# Active breakpoint cluster region-related protein (ABR), Equus caballus [ENSECAP00000019824]

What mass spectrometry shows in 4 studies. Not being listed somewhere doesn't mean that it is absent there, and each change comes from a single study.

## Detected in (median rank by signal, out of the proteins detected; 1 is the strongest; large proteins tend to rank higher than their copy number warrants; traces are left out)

• myofibroblasts; #1100 of 3200 (1 study)
• deep digital flexor tendon; #1300 of 3900 (1 study)
• common digital extensor tendon; #1300 of 3800 (1 study)
• superficial digital flexor tendon; #1500 of 4600 (1 study)
• right atrium; #1600 of 4800 (1 study)
• left atrium; #1600 of 4500 (1 study)
• right ventricle; #1800 of 4600 (1 study)
• articular cartilage; #1500 of 3000 (1 study)
• left ventricle; #2000 of 4500 (1 study)